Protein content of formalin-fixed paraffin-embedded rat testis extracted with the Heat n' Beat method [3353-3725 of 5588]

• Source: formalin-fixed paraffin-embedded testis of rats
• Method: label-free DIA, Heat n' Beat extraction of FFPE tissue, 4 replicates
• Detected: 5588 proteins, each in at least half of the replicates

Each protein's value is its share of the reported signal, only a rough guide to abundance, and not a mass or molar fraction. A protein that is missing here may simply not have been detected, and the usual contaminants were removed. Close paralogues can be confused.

Large ribosomal subunit protein uL23m (Mrpl23): 23 ppm; EF-hand domain-containing family member C2 (Efhc2): 23 ppm; Cytosolic Fe-S cluster assembly factor NUBP1 (Nubp1): 23 ppm; non-specific serine/threonine protein kinase (Vrk1): 23 ppm; Zinc finger protein 541 (Zfp541): 23 ppm; Family with sequence similarity 169, member A (Fam169a): 23 ppm; Pyridoxal phosphate phosphatase PHOSPHO2 (Phospho2): 23 ppm; Galactocerebrosidase (Galc): 23 ppm; poly(ADP-ribose) glycohydrolase (Parg): 23 ppm; NADH dehydrogenase [ubiquinone] 1 alpha subcomplex assembly factor 3 (Ndufaf3): 23 ppm; Family with sequence similarity 9, member B (Fam9b): 23 ppm; Alkyldihydroxyacetonephosphate synthase, peroxisomal (Agps): 23 ppm; E3 SUMO-protein ligase PIAS4 (Pias4): 23 ppm; Cell cycle control protein (Tmem30a): 23 ppm; Calpain-1 catalytic subunit (Capn1): 23 ppm; Reticulocalbin-3 (Rcn3): 23 ppm; Probable cytosolic iron-sulfur protein assembly protein CIAO1 (Ciao1): 23 ppm.
TAP binding protein (Tapbp): 23 ppm; Rpl22l1: 23 ppm; Cysteine and glycine-rich protein 2 (Csrp2): 23 ppm; Cnot2: 23 ppm; Ig gamma-2C chain C region (P20762): 23 ppm; Flap endonuclease 1 (Fen1): 23 ppm; Rab GTPase-activating protein 1 (Rabgap1): 23 ppm; Cilia and flagella associated protein 70 (Cfap70): 23 ppm; Rab11 family-interacting protein 5 (Rab11fip5): 23 ppm; SplA/ryanodine receptor domain and SOCS box containing 3 (Mrps34): 23 ppm; Guanine nucleotide-binding protein-like 3 (Gnl3): 23 ppm; Clusterin-associated protein 1 (Cluap1): 23 ppm; Uncharacterized protein (ENSRNOG00000066981): 23 ppm; Sntb1: 23 ppm; Mitochondrial inner membrane m-AAA protease component paraplegin (Spg7): 23 ppm; MICOS complex subunit MIC13 (Micos13): 23 ppm; U5 small nuclear ribonucleoprotein TSSC4 (Tssc4): 23 ppm.
Complement C4 (C4): 23 ppm; Plexin-B2 (Plxnb2): 23 ppm; ENSRNOG00000063487: 23 ppm; E3 ubiquitin-protein ligase RNF146 (Rnf146): 23 ppm; PWWP domain-containing DNA repair factor 3A (Pwwp3a): 23 ppm; DNA polymerase delta subunit 2 (Pold2): 22 ppm; Galectin (Lgalsl): 22 ppm; DnaJ homolog subfamily C member 10 (Dnajc10): 22 ppm; Nhp2: 22 ppm; Nucleoside diphosphate kinase (Nme3): 22 ppm; Telomerase-binding protein EST1A (Smg6): 22 ppm; Mitochondrial chaperone BCS1 (Bcs1l): 22 ppm; Rho GTPase-activating protein 17 (Arhgap17): 22 ppm; Charged multivesicular body protein 5 (Chmp5): 22 ppm; Growth factor receptor-bound protein 14 (Grb14): 22 ppm; Zinc finger protein 91 (Zfp91): 22 ppm; 26S proteasome regulatory subunit 6A (Psmc3): 22 ppm.
FERM domain containing kindlin 2 (Fermt2): 22 ppm; Ubiquitin carboxyl-terminal hydrolase 28 (Usp28): 22 ppm; Fam91a1 protein (Fam91a1): 22 ppm; Actin-related protein 2/3 complex subunit 1B (Arpc1b): 22 ppm; Proline-rich coiled-coil 2C (Prrc2c): 22 ppm; Leiomodin-1 (Lmod1): 22 ppm; Inositol polyphosphate-5-phosphatase K (Inpp5k): 22 ppm; General transcription factor IIF subunit 1 (Gtf2f1): 22 ppm; General transcription factor II-I (Gtf2i): 22 ppm; EFR3 homolog A (Efr3a): 22 ppm; Efemp2: 22 ppm; Serine/threonine-protein phosphatase 2A 56 kDa regulatory subunit (Ppp2r5d): 22 ppm; Cytosolic iron-sulfur assembly component 2B (Ciao2b): 22 ppm; Potassium channel tetramerization domain containing 19 (Kctd19): 22 ppm; Rho guanine nucleotide exchange factor 7 (Arhgef7): 22 ppm; Proteasome activator complex subunit 3 (G6pc1): 22 ppm; Dymeclin (Dym): 22 ppm.
Leucine-rich repeat-containing protein 57 (Lrrc57): 22 ppm; Glutamine rich 2 (Qrich2): 22 ppm; E3 ubiquitin-protein ligase RING2 (Rnf2): 22 ppm; Spermidine/spermine N1-acetyl transferase-like 1 (Satl1): 22 ppm; Pachytene checkpoint protein 2 homolog (Trip13): 22 ppm; Cytochrome c oxidase subunit 6A1, mitochondrial (Cox6a1): 22 ppm; Presequence protease, mitochondrial (Pitrm1): 22 ppm; Selenoprotein V (Selenov): 22 ppm; Endoribonuclease LACTB2 (Lactb2): 22 ppm; UPF0449 protein C19orf25 homolog (Q6AY72): 22 ppm; Intraflagellar transport 43 (Ift43): 22 ppm; Testis expressed 55 (Tex55): 22 ppm; Threonine--tRNA ligase, mitochondrial (Tars2): 22 ppm; N-acetyltransferase 8 (Nat8): 22 ppm; aldose reductase (Akr1b10): 22 ppm; PAXX, non-homologous end joining factor (Paxx): 22 ppm; Spectrin repeat containing nuclear envelope protein 1 (Syne1): 22 ppm.
Plekho2: 22 ppm; Small ribosomal subunit protein mS40 (Mrps18b): 22 ppm; Sorbin and SH3 domain containing 1 (Sorbs1): 22 ppm; Spectrin, beta, non-erythrocytic 4 (Sptbn4): 22 ppm; LOC103692210: 22 ppm, found in 3 of 4; CD109 antigen (Cd109): 22 ppm; Zfp629: 22 ppm; TATA box-binding protein-like 1 (Tbpl1): 22 ppm; Serine/arginine repetitive matrix 5 (Srrm5): 22 ppm; COMM domain containing 2 (Commd2): 22 ppm; Kininogen-1 (Kng1): 22 ppm; Cytoplasmic linker associated protein 2 (Clasp2): 22 ppm; Kinesin-like protein (Kif9): 22 ppm; Serum paraoxonase/lactonase 3 (Pon3): 22 ppm; Family with sequence similarity 221, member B (Fam221b): 22 ppm; Mitochondrial import inner membrane translocase subunit Tim8 A (Timm8a): 22 ppm; Atypical kinase COQ8B, mitochondrial (Coq8b): 22 ppm.
Replication factor C subunit 4 (Rfc4): 22 ppm; 3-phosphoinositide-dependent protein kinase 1 (Pdpk1): 22 ppm; Zinc finger protein 593 (Zfp593): 22 ppm; Synemin (Synm): 22 ppm; Spc24: 22 ppm; E3 ubiquitin-protein ligase RAD18 (Rad18): 22 ppm; LOC100910852: 22 ppm; Fatty acid-binding protein 12 (FABP12): 22 ppm; Suox: 22 ppm; ADP-ribosylation factor like GTPase 9 (Arl9): 22 ppm; Melanoma inhibitory activity protein 2 (Mia2): 22 ppm; Large ribosomal subunit protein mL46 (Mrpl46): 22 ppm; WASH complex subunit 3 (Washc3): 22 ppm; Programmed cell death protein 2 (Pdcd2): 22 ppm; Importin subunit alpha-5 (Kpna1): 21 ppm; Fam9c: 21 ppm; CDK5 regulatory subunit-associated protein 2 (Cdk5rap2): 21 ppm.
Dolichyl-phosphate beta-glucosyltransferase (Alg5): 21 ppm; Serine/threonine-protein kinase PRP4 homolog (Prp4k): 21 ppm; ENSRNOG00000062762: 21 ppm; Tfcp2: 21 ppm; BRCA1-A complex subunit RAP80 (Uimc1): 21 ppm; Dystrobrevin (Dtna): 21 ppm; Ferritin (Fthl17fl): 21 ppm; Dedicator of cytokinesis 7 (Dock7): 21 ppm; Syntaxin-5 (Stx5): 21 ppm; Disintegrin and metalloproteinase domain-containing protein 10 (Adam10): 21 ppm; Shootin-1 (Shtn1): 21 ppm; Nucleoporin 214 (Nup214): 21 ppm; Large ribosomal subunit protein bL21m (Mrpl21): 21 ppm; Spartin (Spart): 21 ppm; Cytochrome c oxidase subunit 5A, mitochondrial (LOC100361008): 21 ppm; Serine/threonine-protein kinase mTOR (Mtor): 21 ppm; Ubiquitin carboxyl-terminal hydrolase 19 (Usp19): 21 ppm.
Sulfatase modifying factor 1 (Sumf1): 21 ppm; Aminopeptidase (Enpep): 21 ppm; Inositol 1,4,5-trisphosphate-gated calcium channel ITPR3 (Itpr3): 21 ppm; non-specific serine/threonine protein kinase (Nek1): 21 ppm; Microfibril associated protein 4 (Mfap4): 21 ppm; Glycerol-3-phosphate acyltransferase 2, mitochondrial (Gpat2): 21 ppm; Serine/threonine-protein kinase ATR (Atr): 21 ppm; Complement factor B (Cfb): 21 ppm; Alpha-N-acetylgalactosaminidase (Naga): 21 ppm; Zinc finger CCCH domain-containing protein 14 (Zc3h14): 21 ppm; acylglycerol lipase (Abhd6): 21 ppm; Smoothelin (Smtn): 21 ppm; ENSRNOG00000065048: 21 ppm; Nucleolar protein 1 (Nop2): 21 ppm; Oxysterol-binding protein (Osbpl9): 21 ppm; Afamin (Afm): 21 ppm; tRNA (adenine(58)-N(1))-methyltransferase catalytic subunit TRMT61A (Trmt61a): 21 ppm.
Inhibitor of carbonic anhydrase (Inhca): 21 ppm; Slc1a4: 21 ppm; Fibrillin-1 (Fbn1): 21 ppm; Mitochondrial pyruvate carrier 1 (Mpc1): 21 ppm; Ttc30a: 21 ppm; R3H domain and coiled-coil containing 1 (R3hcc1): 21 ppm; Tubulin-specific chaperone E (Tbce): 21 ppm; Spermatogenesis-associated protein 24 (Spata24): 21 ppm; separase (Espl1): 21 ppm; Pleckstrin homology, MyTH4 and FERM domain containing H2 (Plekhh2): 21 ppm; Frg1: 21 ppm; Mitochondrial ribosomal protein S30 (Mrps30): 21 ppm; Glycosylated lysosomal membrane protein (Glmp): 21 ppm; 5', 3'-nucleotidase, cytosolic (Nt5c): 21 ppm; Rmnd5a: 21 ppm; Flavin-containing monooxygenase 3 (Fmo3): 21 ppm; ER membrane protein complex subunit 2 (Emc2): 21 ppm.
ELKS/RAB6-interacting/CAST family member 1 (Erc1): 21 ppm; Pin4: 21 ppm; A-kinase anchor protein 13 (Akap13): 21 ppm; Retinol dehydrogenase 16 (Rdh16): 21 ppm; Plasma protease C1 inhibitor (Serping1): 21 ppm; Inter-alpha-trypsin inhibitor heavy chain H1 (Itih1): 21 ppm; Mrps14: 21 ppm; Queuine tRNA-ribosyltransferase accessory subunit 2 (Qtrt2): 21 ppm; Pank2: 21 ppm; Adaptin ear-binding coat-associated protein 1 (Necap1): 21 ppm; Exportin-4 (Xpo4): 21 ppm; Sphingosine-1-phosphate lyase 1 (Sgpl1): 21 ppm; Fructose-2,6-bisphosphatase TIGAR (Tigar): 21 ppm; Chloride intracellular channel protein 5 (Clic5): 21 ppm, found in 2 of 4; Threonine synthase-like 1 (Thnsl1): 21 ppm; Banf2: 21 ppm; AN1-type zinc finger protein 6 (Zfand6): 21 ppm.
Large ribosomal subunit protein uL14m (Mrpl14): 21 ppm; Prr15: 21 ppm; Anoctamin (Ano10): 21 ppm; Protein transport protein Sec61 subunit alpha isoform 1 (Sec61a1): 21 ppm; NADH dehydrogenase [ubiquinone] 1 beta subcomplex subunit 7 (Ndufb7): 21 ppm; Phosphatidylinositol 5-phosphate 4-kinase type-2 gamma (Pip4k2c): 21 ppm; UMP-CMP kinase 2, mitochondrial (Cmpk2): 21 ppm; Protein OS-9 (Os9): 21 ppm; Mitochondrial ribosomal protein S2 (Mrps2): 21 ppm; AABR07038858.1: 21 ppm; Complement factor H (Cfh): 21 ppm; CAP-GLY domain containing linker protein 1 (Clip1): 21 ppm; unspecific monooxygenase (Cyp2t1): 21 ppm; ATP synthase F(0) complex subunit 8 (Mt-atp8): 21 ppm; Msrb3: 21 ppm; Ashwin (Q5RJT0): 21 ppm; Ras-related protein Rab-9A (Rab9a): 21 ppm.
RUN and FYVE domain-containing protein 1 (Rufy1): 21 ppm; Neprilysin (Mme): 21 ppm; Vacuolar protein sorting 13 homolog C (Vps13c): 20 ppm; Ubiquitin carboxyl-terminal hydrolase (C8h3orf62): 20 ppm; GRB2-associated binding protein 1 (Gab1): 20 ppm; N(alpha)-acetyltransferase 25, NatB auxiliary subunit (Naa25): 20 ppm; Cyclin-dependent kinase 11B (Cdk11b): 20 ppm; Putative hydroxypyruvate isomerase (Hyi): 20 ppm; Protein MON2 homolog (Mon2): 20 ppm; Drebrin (Dbn1): 20 ppm; Mitofusin-2 (Mfn2): 20 ppm; Sulfhydryl oxidase (Qsox2): 20 ppm; Adipocyte enhancer-binding protein 1 (Aebp1): 20 ppm; Pre-mRNA-processing factor 40 homolog B (Prpf40b): 20 ppm; RALBP1 associated Eps domain containing 1 (Reps1): 20 ppm; Spectrin beta chain, non-erythrocytic 2 (Sptbn2): 20 ppm; Ras-related protein Rap-2b (Rap2b): 20 ppm.
Talin 2 (Tln2): 20 ppm; E3 ubiquitin-protein ligase (Ubr2): 20 ppm; Phosphatidylinositol 4-kinase alpha (Pi4ka): 20 ppm; Centrin 4 (Cetn4): 20 ppm; Dynamin-binding protein (Dnmbp): 20 ppm; SRA stem-loop-interacting RNA-binding protein, mitochondrial (Slirp): 20 ppm; Aquaporin-7 (Aqp7): 20 ppm; Protein S100-A11 (S100a11): 20 ppm; Protein YIF1B (Yif1b): 20 ppm; DnaJ heat shock protein family (Hsp40) member B8 (Dnajb8): 20 ppm; E3 ubiquitin-protein ligase synoviolin (Syvn1): 20 ppm; Homeobox protein cut-like 1 (Cux1): 20 ppm; Dynein axonemal assembly factor 3 (Dnaaf3): 20 ppm; Cytoplasmic dynein 2 light intermediate chain 1 (Dync2li1): 20 ppm; Pgd: 20 ppm; SEC14-like protein 3 (Sec14l3): 20 ppm; Small ribosomal subunit protein mS29 (Dap3): 20 ppm.
Protein O-glucosyltransferase 3 (Poglut3): 20 ppm; Dmx-like 2 (Dmxl2): 20 ppm; Trimeric intracellular cation channel type B (Tmem38b): 20 ppm; Protein CASC3 (Casc3): 20 ppm; Malonyl-CoA decarboxylase, mitochondrial (Mlycd): 20 ppm; Ubiquilin-like protein (Ubqlnl): 20 ppm; SLIT-ROBO Rho GTPase-activating protein 2 (Srgap2): 20 ppm; Cyclin-G-associated kinase (Gak): 20 ppm; Cytokine-like nuclear factor N-PAC (Glyr1): 20 ppm; Dynein regulatory complex protein 1 (Drc1): 20 ppm; DnaJ heat shock protein family (Hsp40) member C9 (Dnajc9): 20 ppm; DmX-like protein 1 (Dmxl1): 20 ppm; Cation channel sperm associated auxiliary subunit gamma (Catsperg): 20 ppm; Exosome component 1 (Exosc1): 20 ppm; PAS domain-containing serine/threonine-protein kinase (Pask): 20 ppm; Multifunctional procollagen lysine hydroxylase and glycosyltransferase LH3 (Plod3): 20 ppm; CCR4-NOT transcription complex subunit 4 (Cnot4): 20 ppm.
Mitochondrial import receptor subunit TOM20 homolog (Tomm20): 20 ppm; Pre-mRNA-splicing factor ISY1 homolog (Isy1): 20 ppm; Paired amphipathic helix protein Sin3a (Sin3a): 20 ppm; VPS39 subunit of HOPS complex (Vps39): 20 ppm; TRAF3-interacting protein 1 (Traf3ip1): 20 ppm; Integrin subunit alpha V (Itgav): 20 ppm; Zcchc8: 20 ppm; Cytoplasmic polyadenylation element binding protein 3 (Cpeb3): 20 ppm; tRNA (adenine(58)-N(1))-methyltransferase non-catalytic subunit TRM6 (Trmt6): 20 ppm; Complex III subunit 9 (Uqcr10): 20 ppm; Mitochondrial fission factor (Mff): 20 ppm; MCTS family member 2 (Hm13): 20 ppm, found in 3 of 4; Septin (Septin8): 20 ppm; Acetylserotonin O-methyltransferase-like (Asmtl): 20 ppm; Tensin 3 (Tns3): 20 ppm; Ankyrin repeat and sterile alpha motif domain containing 1A (Anks1a): 20 ppm; Bifunctional lysine-specific demethylase and histidyl-hydroxylase (Riox2): 20 ppm.
NHL repeat-containing protein 2 (Nhlrc2): 20 ppm; Acyl-CoA thioesterase 9 (Acot9): 20 ppm; Gasdermin A (Gsdma): 20 ppm; Glutaminase kidney isoform, mitochondrial (Gls): 20 ppm; Tumor protein D52 (Tpd52): 20 ppm; RNA-binding protein 45 (Rbm45): 20 ppm; Tyrosine-protein kinase Fyn (Fyn): 20 ppm; Sperm-associated microtubule inner protein 4 (Spmip4): 20 ppm; Ppp1r2-ps1: 20 ppm; Sterol-4-alpha-carboxylate 3-dehydrogenase, decarboxylating (Nsdhl): 20 ppm; Protein DDI1 homolog 1 (Ddi1): 20 ppm; Optineurin (Optn): 20 ppm; Mcee: 20 ppm; Mitochondrial 2-oxoglutarate/malate carrier protein (Slc25a11): 20 ppm; Arginase (Arg2): 20 ppm, found in 3 of 4; Dehydrogenase/reductase SDR family member 4 (Dhrs4): 20 ppm; Nuclear pore complex protein Nup107 (Nup107): 20 ppm.
Exosome complex component RRP4 (Exosc2): 20 ppm; RNA polymerase-associated protein RTF1 homolog (Rtf1): 20 ppm; Mrpl44: 20 ppm; Negative elongation factor complex member A (Nelfa): 20 ppm; Rho-related GTP-binding protein RhoG (Rhog): 20 ppm; THO complex subunit 1 (Thoc1): 20 ppm; Nuclear ubiquitous casein and cyclin-dependent kinase substrate 1 (Nucks1): 20 ppm; NADH:ubiquinone oxidoreductase subunit V3 (Ndufv3): 19 ppm; Phosphatidate cytidylyltransferase, mitochondrial (Tamm41): 19 ppm; UDP-N-acetylglucosamine pyrophosphorylase 1 (Uap1): 19 ppm; Family with sequence similarity 241 member A (Fam241a): 19 ppm; Protein FAM234A (Fam234a): 19 ppm; Mitochondrial peptide methionine sulfoxide reductase (Msra): 19 ppm; NIF3-like protein 1 (Nif3l1): 19 ppm; Ovca2: 19 ppm; Dynein assembly factor with WD repeats 1 (Daw1): 19 ppm; RAB guanine nucleotide exchange factor 1 (Rabgef1): 19 ppm.
SRC kinase signaling inhibitor 1 (Srcin1): 19 ppm; Ras-related GTP-binding protein A (Rraga): 19 ppm; Aspartate--tRNA ligase, mitochondrial (Dars2): 19 ppm; Mast cell carboxypeptidase A (Cpa3): 19 ppm; Oxaloacetate tautomerase FAHD1, mitochondrial (Fahd1): 19 ppm; Acyl-coenzyme A thioesterase THEM4 (Them4): 19 ppm; Ubiquitin-conjugating enzyme E2, J1 (Ube2j1): 19 ppm; V-type proton ATPase 116 kDa subunit a 1 (Atp6v0a1): 19 ppm; Protein NDRG2 (Ndrg2): 19 ppm; Transmembrane 9 superfamily member (Tm9sf3): 19 ppm; Coiled-coil and C2 domain-containing protein 1A (Cc2d1a): 19 ppm; Dual specificity mitogen-activated protein kinase kinase 4 (Map2k4): 19 ppm; Syntaxin binding protein 2 (Stxbp2): 19 ppm; ADP-ribosylation factor like GTPase 6 interacting protein 1 (Arl6ip1): 19 ppm; Sperm associated antigen 17 (Spag17): 19 ppm; Signal transducer and activator of transcription (Stat1): 19 ppm; Structural maintenance of chromosomes 6 (Smc6): 19 ppm.
Receptor protein-tyrosine kinase (Egfr): 19 ppm; Lipid droplet-regulating VLDL assembly factor AUP1 (Aup1): 19 ppm; Large ribosomal subunit protein uL18m (Mrpl18): 19 ppm; Propionyl-CoA carboxylase beta chain, mitochondrial (Pccb): 19 ppm; Mediator of RNA polymerase II transcription subunit 30 (Med30): 19 ppm; Gem-associated protein 7 (Gemin7): 19 ppm; Tubulointerstitial nephritis antigen-like 1 (Tinagl1): 19 ppm; NUBP iron-sulfur cluster assembly factor like (Nubpl): 19 ppm; Transmembrane protein 191C (Tmem191c): 19 ppm; Negative elongation factor complex member C/D (Nelfcd): 19 ppm; Kinesin-like protein KIF27 (Kif27): 19 ppm; H2B.L histone variant 1 (H2bl1): 19 ppm; Dehydrogenase/reductase 1 (Dhrs1): 19 ppm; BCAS3 microtubule associated cell migration factor (Bcas3): 19 ppm; Pseudouridylate synthase 7 homolog (Pus7): 19 ppm; Histidine triad nucleotide binding protein 1 like 2 (Hint1l2): 19 ppm; Vacuolar protein sorting-associated protein 16 homolog (Vps16): 19 ppm.
Trimethyllysine dioxygenase, mitochondrial (Tmlhe): 19 ppm; Syntaxin-binding protein 1 (Stxbp1): 19 ppm; Protein numb homolog (Numb): 19 ppm; Protein arginine N-methyltransferase 7 (Prmt7): 19 ppm; Phosphatidylinositol glycan anchor biosynthesis, class T (Pigt): 19 ppm; General transcription factor IIF subunit 2 (Gtf2f2): 19 ppm; Exportin-6 (Xpo6): 19 ppm; Igbp1b: 19 ppm; Cullin-4B (Cul4b): 19 ppm; Replication protein A3 (Rpa3): 19 ppm; Thioredoxin-related transmembrane protein 2 (Tmx2): 19 ppm; Protein rogdi homolog (Rogdi): 19 ppm; E3 ubiquitin-protein ligase UBR5 (Ubr5): 19 ppm; FAT atypical cadherin 4 (Fat4): 19 ppm, found in 3 of 4; Ubiquitin carboxyl-terminal hydrolase 4 (Usp4): 19 ppm; Dehydrogenase/reductase SDR family member 11 (Dhrs11): 19 ppm; Apool: 19 ppm.
Papss2: 19 ppm; Cysteine-rich perinuclear theca protein 1-like (LOC120099282): 19 ppm; Exosc10: 19 ppm; Endosome-associated-trafficking regulator 1 (Entr1): 19 ppm; Protein Flattop (Cfap126): 19 ppm; Intracellular hyaluronan-binding protein 4 (Habp4): 19 ppm; Myosin heavy chain 14 (Myh14): 19 ppm; Geranylgeranyl transferase type-2 subunit beta (Rabggtb): 19 ppm; Splicing regulatory glutamic acid and lysine rich protein 1 (Srek1): 19 ppm; Integrator complex subunit 6 (Ints6): 19 ppm; Asf1b: 19 ppm; TRIO and F-actin binding protein (Triobp): 19 ppm; Huntingtin interacting protein 1 related (Hip1r): 19 ppm; Endoplasmic reticulum lectin (Erlec1): 19 ppm; E3 ubiquitin-protein transferase MAEA (Maea): 19 ppm; Ligand-dependent nuclear receptor-interacting factor 1 (Lrif1): 19 ppm.